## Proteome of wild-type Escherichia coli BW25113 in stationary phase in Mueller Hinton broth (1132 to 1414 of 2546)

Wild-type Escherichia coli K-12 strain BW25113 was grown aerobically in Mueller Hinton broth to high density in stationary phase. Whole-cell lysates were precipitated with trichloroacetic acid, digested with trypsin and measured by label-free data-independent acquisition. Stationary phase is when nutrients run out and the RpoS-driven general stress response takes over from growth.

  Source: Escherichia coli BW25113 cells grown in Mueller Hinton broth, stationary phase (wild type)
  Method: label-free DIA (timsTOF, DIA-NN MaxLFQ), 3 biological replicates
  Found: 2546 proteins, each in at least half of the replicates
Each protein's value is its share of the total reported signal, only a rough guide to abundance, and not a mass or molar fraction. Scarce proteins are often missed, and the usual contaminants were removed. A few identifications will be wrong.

ydeI (Uncharacterized protein YdeI) [P31130]: 87 ppm; lexA (LexA repressor) [P0A7C2]: 87 ppm; tyrR (HTH-type transcriptional regulatory protein TyrR) [P07604]: 87 ppm; cysI (Sulfite reductase [NADPH] hemoprotein beta-component) [P17846]: 87 ppm; miaA (tRNA dimethylallyltransferase) [P16384]: 86 ppm; gnsA (Protein GnsA) [P0AC92]: 86 ppm; gcd (Quinoprotein glucose dehydrogenase) [P15877]: 86 ppm; yjdJ (Uncharacterized protein YjdJ) [P39274]: 86 ppm; dhaL (PEP-dependent dihydroxyacetone kinase, ADP-binding subunit DhaL) [P76014]: 86 ppm; nanY (2,7-anhydro-N-acetylneuraminate hydratase) [P39353]: 85 ppm; ycgB (Uncharacterized protein YcgB) [P29013]: 85 ppm; asnA (Aspartate--ammonia ligase) [P00963]: 85 ppm; recT (Protein RecT) [P33228]: 85 ppm; arcB (Aerobic respiration control sensor protein ArcB) [P0AEC3]: 85 ppm; treC (Trehalose-6-phosphate hydrolase) [P28904]: 85 ppm; garK (Glycerate 2-kinase) [P23524]: 84 ppm; yigI (Medium/long-chain acyl-CoA thioesterase YigI) [P0ADP2]: 84 ppm; selO (Protein nucleotidyltransferase SelO) [P77649]: 84 ppm; dtpB (Dipeptide and tripeptide permease B) [P36837]: 84 ppm; glnP (Glutamine transport system permease protein GlnP) [P0AEQ6]: 84 ppm.
hyaE (Hydrogenase-1 operon protein HyaE) [P19931]: 84 ppm; fpr (Flavodoxin/ferredoxin--NADP reductase) [P28861]: 84 ppm; ybjD (Uncharacterized protein YbjD) [P75828]: 84 ppm; hisB (Histidine biosynthesis bifunctional protein HisB) [P06987]: 84 ppm; rsmB (Ribosomal RNA small subunit methyltransferase B) [P36929]: 83 ppm; nuoM (NADH-quinone oxidoreductase subunit M) [P0AFE8]: 83 ppm; csqR (HTH-type transcriptional repressor CsqR) [P32144]: 83 ppm; yhgF (Protein YhgF) [P46837]: 83 ppm; ftsX (Cell division protein FtsX) [P0AC30]: 83 ppm; murD (UDP-N-acetylmuramoylalanine--D-glutamate ligase) [P14900]: 83 ppm; ibaG (Acid stress protein IbaG) [P0A9W6]: 83 ppm; yeiG (S-formylglutathione hydrolase YeiG) [P33018]: 82 ppm; ycbB (Probable L,D-transpeptidase YcbB) [P22525]: 82 ppm; hyaF (Hydrogenase-1 operon protein HyaF) [P19932]: 82 ppm; cra (Catabolite repressor/activator) [P0ACP1]: 82 ppm; fdnG (Formate dehydrogenase, nitrate-inducible, major subunit) [P24183]: 82 ppm; tcyN (L-cystine transport system ATP-binding protein TcyN) [P37774]: 82 ppm; ymdB (O-acetyl-ADP-ribose deacetylase) [P0A8D6]: 82 ppm; yjiM (Putative dehydratase subunit YjiM) [P39384]: 82 ppm; kdsD (Arabinose 5-phosphate isomerase KdsD) [P45395]: 82 ppm.
ilvI (Acetolactate synthase isozyme 3 large subunit) [P00893]: 82 ppm; flhA (Flagellar biosynthesis protein FlhA) [P76298]: 82 ppm; yggS (Pyridoxal phosphate homeostasis protein) [P67080]: 81 ppm; yhhA (Uncharacterized protein YhhA) [P0ADX7]: 81 ppm; ydeN (Uncharacterized sulfatase YdeN) [P77318]: 81 ppm; hemE (Uroporphyrinogen decarboxylase) [P29680]: 81 ppm; pyrH (Uridylate kinase) [P0A7E9]: 81 ppm; dctR (HTH-type transcriptional regulator DctR) [P37195]: 81 ppm; pxpC (5-oxoprolinase subunit C) [P75745]: 81 ppm; malQ (4-alpha-glucanotransferase) [P15977]: 81 ppm; allR (HTH-type transcriptional repressor AllR) [P0ACN4]: 80 ppm; ynfF (Probable dimethyl sulfoxide reductase chain YnfF) [P77783]: 80 ppm; csdA (Cysteine desulfurase CsdA) [Q46925]: 80 ppm; mukE (Chromosome partition protein MukE) [P22524]: 80 ppm; argD (Acetylornithine/succinyldiaminopimelate aminotransferase) [P18335]: 79 ppm; bcsG (Cellulose biosynthesis protein BcsG) [P37659]: 79 ppm; glcE (Glycolate oxidase subunit GlcE) [P52073]: 79 ppm; rsmA (Ribosomal RNA small subunit methyltransferase A) [P06992]: 79 ppm; amiA (N-acetylmuramoyl-L-alanine amidase AmiA) [P36548]: 79 ppm; ydhS (Uncharacterized protein YdhS) [P77148]: 79 ppm.
cspA (Cold shock protein CspA) [P0A9X9]: 78 ppm; rnpA (Ribonuclease P protein component) [P0A7Y8]: 78 ppm; pliG (Inhibitor of g-type lysozyme) [P76002]: 78 ppm; nanK (N-acetylmannosamine kinase) [P45425]: 78 ppm; cysB (HTH-type transcriptional regulator CysB) [P0A9F3]: 78 ppm; tolQ (Tol-Pal system protein TolQ) [P0ABU9]: 78 ppm; dapE (Succinyl-diaminopimelate desuccinylase) [P0AED7]: 78 ppm; queF (NADPH-dependent 7-cyano-7-deazaguanine reductase) [Q46920]: 78 ppm; zipA (Cell division protein ZipA) [P77173]: 77 ppm; yfcL (Uncharacterized protein YfcL) [P64540]: 77 ppm; gntR (HTH-type transcriptional regulator GntR) [P0ACP5]: 76 ppm; hemF (Oxygen-dependent coproporphyrinogen-III oxidase) [P36553]: 76 ppm; yiaJ (DNA-binding transcriptional repressor YiaJ) [P37671]: 76 ppm; lolD (Lipoprotein-releasing system ATP-binding protein LolD) [P75957]: 76 ppm; guaD (Guanine deaminase) [P76641]: 76 ppm; yfhM (Alpha-2-macroglobulin) [P76578]: 76 ppm; ysgA (Putative carboxymethylenebutenolidase) [P56262]: 76 ppm; pxpA (5-oxoprolinase subunit A) [P75746]: 76 ppm; mscK (Mechanosensitive channel MscK) [P77338]: 76 ppm; yeaH (UPF0229 protein YeaH) [P76235]: 75 ppm.
patZ (Peptidyl-lysine N-acetyltransferase PatZ) [P76594]: 75 ppm; selA (L-seryl-tRNA(Sec) selenium transferase) [P0A821]: 75 ppm; ygiS (Probable deoxycholate-binding periplasmic protein YgiS) [Q46863]: 75 ppm; era (GTPase Era) [P06616]: 75 ppm; rlmN (Dual-specificity RNA methyltransferase RlmN) [P36979]: 75 ppm; xylF (D-xylose-binding periplasmic protein) [P37387]: 75 ppm; hisF (Imidazole glycerol phosphate synthase subunit HisF) [P60664]: 75 ppm; fnr (Fumarate and nitrate reduction regulatory protein) [P0A9E5]: 75 ppm; folP (Dihydropteroate synthase) [P0AC13]: 75 ppm; rluB (Ribosomal large subunit pseudouridine synthase B) [P37765]: 75 ppm; ftsE (Cell division ATP-binding protein FtsE) [P0A9R7]: 74 ppm; ybhB (UPF0098 protein YbhB) [P12994]: 74 ppm; mrcB (Penicillin-binding protein 1B) [P02919]: 74 ppm; yjiA (Zinc chaperone YjiA) [P24203]: 74 ppm; rlmI (Ribosomal RNA large subunit methyltransferase I) [P75876]: 74 ppm; yaaA (DNA-binding and peroxide stress resistance protein YaaA) [P0A8I3]: 74 ppm; dkgB (Methylglyoxal reductase DkgB) [P30863]: 74 ppm; yfgJ (Uncharacterized protein YfgJ) [P76575]: 73 ppm; fruA (PTS system fructose-specific EIIB'BC component) [P20966]: 73 ppm; zntA (Zinc/cadmium/lead-transporting P-type ATPase) [P37617]: 73 ppm.
yidE (Putative transport protein YidE) [P60872]: 73 ppm; baeR (Transcriptional regulatory protein BaeR) [P69228]: 73 ppm; macB (Macrolide export ATP-binding/permease protein MacB) [P75831]: 73 ppm; folC (Dihydrofolate synthase/folylpolyglutamate synthase) [P08192]: 73 ppm; nadC (Nicotinate-nucleotide pyrophosphorylase [carboxylating]) [P30011]: 73 ppm; prmA (Ribosomal protein L11 methyltransferase) [P0A8T1]: 72 ppm; usg (USG-1 protein) [P08390]: 72 ppm; ybaT (Inner membrane transport protein YbaT) [P77400]: 72 ppm; amiC (N-acetylmuramoyl-L-alanine amidase AmiC) [P63883]: 72 ppm; rpoE (ECF RNA polymerase sigma-E factor) [P0AGB6]: 72 ppm; sapD (Putrescine export system ATP-binding protein SapD) [P0AAH4]: 71 ppm; lptG (Lipopolysaccharide export system permease protein LptG) [P0ADC6]: 71 ppm; rlmJ (Ribosomal RNA large subunit methyltransferase J) [P37634]: 71 ppm; yjaG (Uncharacterized protein YjaG) [P32680]: 71 ppm; ypeA (Acetyltransferase YpeA) [P76539]: 71 ppm; aroE (Shikimate dehydrogenase (NADP(+))) [P15770]: 71 ppm; ydjY (Uncharacterized protein YdjY) [P76220]: 71 ppm; dapF (Diaminopimelate epimerase) [P0A6K1]: 71 ppm; ybfF (Esterase YbfF) [P75736]: 71 ppm; fliF (Flagellar M-ring protein) [P25798]: 70 ppm.
moaD (Molybdopterin synthase sulfur carrier subunit) [P30748]: 70 ppm; thiL (Thiamine-monophosphate kinase) [P0AGG0]: 70 ppm; artP (Arginine transport ATP-binding protein ArtP) [P0AAF6]: 70 ppm; mscM (Miniconductance mechanosensitive channel MscM) [P39285]: 70 ppm; nudJ (Phosphatase NudJ) [P0AEI6]: 70 ppm; yeaO (Uncharacterized protein YeaO) [P76243]: 70 ppm; gmk (Guanylate kinase) [P60546]: 70 ppm; cnu (OriC-binding nucleoid-associated protein) [P64467]: 70 ppm; yafC (Uncharacterized HTH-type transcriptional regulator YafC) [P30864]: 69 ppm; slyX (Protein SlyX) [P0A8R4]: 69 ppm; ycgM (Oxaloacetate tautomerase YcgM) [P76004]: 69 ppm; yajD (Putative HNH nuclease YajD) [P0AAQ2]: 69 ppm; yqjI (Transcriptional regulator YqjI) [P64588]: 69 ppm; ampC (Beta-lactamase) [P00811]: 69 ppm; dgt (Deoxyguanosinetriphosphate triphosphohydrolase) [P15723]: 69 ppm; metH (Methionine synthase) [P13009]: 69 ppm; gpmB (Probable phosphoglycerate mutase GpmB) [P0A7A2]: 69 ppm; yejA (Uncharacterized protein YejA) [P33913]: 69 ppm; pdxK (Pyridoxine/pyridoxal/pyridoxamine kinase) [P40191]: 69 ppm; rcnB (Nickel/cobalt homeostasis protein RcnB) [P64534]: 68 ppm.
nagZ (Beta-hexosaminidase) [P75949]: 68 ppm; atoC (Regulatory protein AtoC) [Q06065]: 68 ppm; fadM (Long-chain acyl-CoA thioesterase FadM) [P77712]: 68 ppm; ycgL (Protein YcgL) [P0AB43]: 68 ppm; fdoI (Formate dehydrogenase, cytochrome b556(fdo) subunit) [P0AEL0]: 68 ppm; aroA (3-phosphoshikimate 1-carboxyvinyltransferase) [P0A6D3]: 68 ppm; ybdG (Mechanosensing system component YbdG) [P0AAT4]: 68 ppm; ycaK (Uncharacterized NAD(P)H oxidoreductase YcaK) [P43340]: 68 ppm; ispE (4-diphosphocytidyl-2-C-methyl-D-erythritol kinase) [P62615]: 68 ppm; hybO (Hydrogenase-2 small chain) [P69741]: 68 ppm; argP (HTH-type transcriptional regulator ArgP) [P0A8S1]: 68 ppm; gcvA (Glycine cleavage system transcriptional activator) [P0A9F6]: 67 ppm; wzzE (ECA polysaccharide chain length modulation protein) [P0AG00]: 67 ppm; mioC (Protein MioC) [P03817]: 67 ppm; yccS (Inner membrane protein YccS) [P75870]: 67 ppm; trpC (Tryptophan biosynthesis protein TrpCF) [P00909]: 67 ppm; yhjD (Inner membrane protein YhjD) [P37642]: 67 ppm; mukB (Chromosome partition protein MukB) [P22523]: 67 ppm; nhaB (Na(+)/H(+) antiporter NhaB) [P0AFA7]: 67 ppm; trpGD (Bifunctional protein TrpGD) [P00904]: 67 ppm.
ybhL (Inner membrane protein YbhL) [P0AAC4]: 67 ppm; ttcA (tRNA-cytidine(32) 2-sulfurtransferase) [P76055]: 66 ppm; kdsC (3-deoxy-D-manno-octulosonate 8-phosphate phosphatase KdsC) [P0ABZ4]: 66 ppm; uvrY (Response regulator UvrY) [P0AED5]: 66 ppm; tdk (Thymidine kinase) [P23331]: 66 ppm; yqjC (Protein YqjC) [P42616]: 66 ppm; nupC (Nucleoside permease NupC) [P0AFF2]: 66 ppm; yiaD (Probable lipoprotein YiaD) [P37665]: 66 ppm; hexR (HTH-type transcriptional regulator HexR) [P46118]: 66 ppm; rnc (Ribonuclease 3) [P0A7Y0]: 66 ppm; rfbC (dTDP-4-dehydrorhamnose 3,5-epimerase) [P37745]: 66 ppm; yohF (Uncharacterized oxidoreductase YohF) [P33368]: 66 ppm; motA (Motility protein A) [P09348]: 66 ppm; ispD (2-C-methyl-D-erythritol 4-phosphate cytidylyltransferase) [Q46893]: 66 ppm; macA (Macrolide export protein MacA) [P75830]: 66 ppm; truD (tRNA pseudouridine synthase D) [Q57261]: 65 ppm; hcxB (Hydroxycarboxylate dehydrogenase B) [P30178]: 65 ppm; fldB (Flavodoxin 2) [P0ABY4]: 65 ppm; flgK (Flagellar hook-associated protein 1) [P33235]: 65 ppm; recD (RecBCD enzyme subunit RecD) [P04993]: 65 ppm.
sufB (Iron-sulfur cluster assembly protein SufB) [P77522]: 65 ppm; leuA (2-isopropylmalate synthase) [P09151]: 65 ppm; rna (Ribonuclease I) [P21338]: 65 ppm; nlpD (Murein hydrolase activator NlpD) [P0ADA3]: 64 ppm; mrcA (Penicillin-binding protein 1A) [P02918]: 64 ppm; nikA (Nickel-binding periplasmic protein) [P33590]: 64 ppm; yjgM (Uncharacterized N-acetyltransferase YjgM) [P39337]: 64 ppm; secF (Protein translocase subunit SecF) [P0AG93]: 64 ppm; lapB (Lipopolysaccharide assembly protein B) [P0AB58]: 64 ppm; hypB (Hydrogenase maturation factor HypB) [P0AAN3]: 64 ppm; murE (UDP-N-acetylmuramoyl-L-alanyl-D-glutamate--2,6-diaminopimelate ligase) [P22188]: 64 ppm; phoQ (Sensor protein PhoQ) [P23837]: 64 ppm; yagE (Putative 2-dehydro-3-deoxy-D-gluconate aldolase YagE) [P75682]: 64 ppm; yjhU (Uncharacterized transcriptional regulator YjhU) [P39356]: 64 ppm; msbA (ATP-dependent lipid A-core flippase) [P60752]: 64 ppm; yaiL (Uncharacterized protein YaiL) [P51024]: 64 ppm; flhE (Flagellar protein FlhE) [P76297]: 64 ppm; rlmL (Ribosomal RNA large subunit methyltransferase K/L) [P75864]: 63 ppm; yadG (Uncharacterized ABC transporter ATP-binding protein YadG) [P36879]: 63 ppm; ubiJ (Ubiquinone biosynthesis accessory factor UbiJ) [P0ADP7]: 63 ppm.
yoaC (Uncharacterized protein YoaC) [P64490]: 63 ppm; rdgB (dITP/XTP pyrophosphatase) [P52061]: 63 ppm; hlyE (Hemolysin E, chromosomal) [P77335]: 63 ppm; apaH (Bis(5'-nucleosyl)-tetraphosphatase [symmetrical]) [P05637]: 63 ppm; napA (Periplasmic nitrate reductase) [P33937]: 63 ppm; nlpI (Lipoprotein NlpI) [P0AFB1]: 63 ppm; mrr (Type IV methyl-directed restriction enzyme EcoKMrr) [P24202]: 62 ppm; rsfS (Ribosomal silencing factor RsfS) [P0AAT6]: 62 ppm; ilvD (Dihydroxy-acid dehydratase) [P05791]: 62 ppm; hemG (Protoporphyrinogen IX dehydrogenase [quinone]) [P0ACB4]: 62 ppm; mnmE (tRNA modification GTPase MnmE) [P25522]: 62 ppm; rng (Ribonuclease G) [P0A9J0]: 62 ppm; yfaY (NMN amidohydrolase-like protein YfaY) [P77808]: 62 ppm; agaV (N-acetylgalactosamine-specific phosphotransferase enzyme IIB component 2) [P42904]: 62 ppm; ybaL (Putative cation/proton antiporter YbaL) [P39830]: 62 ppm; yciK (Uncharacterized oxidoreductase YciK) [P31808]: 62 ppm; yecJ (Uncharacterized protein YecJ) [P0AD10]: 62 ppm; ynfG (Probable anaerobic dimethyl sulfoxide reductase chain YnfG) [P0AAJ1]: 62 ppm; ypdB (Transcriptional regulatory protein YpdB) [P0AE39]: 62 ppm; pdxY (Pyridoxal kinase PdxY) [P77150]: 62 ppm.
nanM (N-acetylneuraminate epimerase) [P39371]: 61 ppm; ycbJ (Uncharacterized protein YcbJ) [P0AB03]: 61 ppm; hypE (Carbamoyl dehydratase HypE) [P24193]: 61 ppm; murG (UDP-N-acetylglucosamine--N-acetylmuramyl-(pentapeptide) pyrophosphoryl-undecaprenol N-acetylglucosamine transferase) [P17443]: 61 ppm; iscR (HTH-type transcriptional regulator IscR) [P0AGK8]: 61 ppm; slt (Soluble lytic murein transglycosylase) [P0AGC3]: 61 ppm; dnaX (DNA polymerase III subunit tau) [P06710]: 61 ppm; pspB (Phage shock protein B) [P0AFM9]: 61 ppm; dnaA (Chromosomal replication initiator protein DnaA) [P03004]: 60 ppm; trmB (tRNA (guanine-N(7)-)-methyltransferase) [P0A8I5]: 60 ppm; hisG (ATP phosphoribosyltransferase) [P60757]: 60 ppm; paaY (Phenylacetic acid degradation protein PaaY) [P77181]: 60 ppm; yceI (Protein YceI) [P0A8X2]: 60 ppm; sppA (Protease 4) [P08395]: 60 ppm; malY (Protein MalY) [P23256]: 60 ppm; hflD (High frequency lysogenization protein HflD) [P25746]: 60 ppm; metN (Methionine import ATP-binding protein MetN) [P30750]: 60 ppm; hscB (Co-chaperone protein HscB) [P0A6L9]: 59 ppm; yhaJ (Probable HTH-type transcriptional regulator YhaJ) [P67660]: 59 ppm; yjfP (Esterase YjfP) [P39298]: 59 ppm.
srlR (Glucitol operon repressor) [P15082]: 59 ppm; ravA (Regulatory ATPase RavA) [P31473]: 59 ppm; yibL (Uncharacterized protein YibL) [P0ADK8]: 59 ppm; cutA (Divalent-cation tolerance protein CutA) [P69488]: 59 ppm; yfcD (Uncharacterized Nudix hydrolase YfcD) [P65556]: 59 ppm; lldD (L-lactate dehydrogenase) [P33232]: 58 ppm; yjjA (Uncharacterized protein YjjA) [P18390]: 58 ppm; fadR (Fatty acid metabolism regulator protein) [P0A8V6]: 58 ppm; iscA (Iron-binding protein IscA) [P0AAC8]: 58 ppm; fhuF (Ferric siderophore reductase) [P39405]: 58 ppm; araC (Arabinose operon regulatory protein) [P0A9E0]: 58 ppm; rluD (Ribosomal large subunit pseudouridine synthase D) [P33643]: 58 ppm; fadL (Long-chain fatty acid transport protein) [P10384]: 58 ppm; murF (UDP-N-acetylmuramoyl-tripeptide--D-alanyl-D-alanine ligase) [P11880]: 58 ppm; relA (GTP pyrophosphokinase) [P0AG20]: 58 ppm; ykgG (Uncharacterized protein YkgG) [P77433]: 58 ppm; rimO (Ribosomal protein uS12 methylthiotransferase RimO) [P0AEI4]: 58 ppm; glnG (DNA-binding transcriptional regulator NtrC) [P0AFB8]: 58 ppm; viaA (Regulatory protein ViaA) [P0ADN0]: 57 ppm; ycaO (Ribosomal protein S12 methylthiotransferase accessory factor YcaO) [P75838]: 57 ppm.
yaiA (Uncharacterized protein YaiA) [P0AAN5]: 57 ppm; matP (Macrodomain Ter protein) [P0A8N0]: 57 ppm; rlmE (Ribosomal RNA large subunit methyltransferase E) [P0C0R7]: 57 ppm; ampD (1,6-anhydro-N-acetylmuramyl-L-alanine amidase AmpD) [P13016]: 57 ppm; yafV (Omega-amidase YafV) [Q47679]: 57 ppm; mraY (Phospho-N-acetylmuramoyl-pentapeptide-transferase) [P0A6W3]: 57 ppm; mraZ (Transcriptional regulator MraZ) [P22186]: 57 ppm; nirB (Nitrite reductase (NADH) large subunit) [P08201]: 57 ppm; kduD (2-dehydro-3-deoxy-D-gluconate 5-dehydrogenase) [P37769]: 56 ppm; ygeY (Uncharacterized protein YgeY) [P65807]: 56 ppm; rmuC (DNA recombination protein RmuC) [P0AG71]: 56 ppm; ade (Adenine deaminase) [P31441]: 56 ppm; menI (1,4-dihydroxy-2-naphthoyl-CoA hydrolase) [P77781]: 56 ppm; trkA (Trk system potassium uptake protein TrkA) [P0AGI8]: 56 ppm; aceK (Isocitrate dehydrogenase kinase/phosphatase) [P11071]: 56 ppm; mltB (Membrane-bound lytic murein transglycosylase B) [P41052]: 56 ppm; panE (2-dehydropantoate 2-reductase) [P0A9J4]: 56 ppm; gmhB (D-glycero-beta-D-manno-heptose-1,7-bisphosphate 7-phosphatase) [P63228]: 56 ppm; tatB (Sec-independent protein translocase protein TatB) [P69425]: 56 ppm; fliH (Flagellar assembly protein FliH) [P31068]: 56 ppm.
yqcC (Uncharacterized protein YqcC) [Q46919]: 56 ppm; frdD (Fumarate reductase subunit D) [P0A8Q3]: 56 ppm; putP (Sodium/proline symporter) [P07117]: 55 ppm.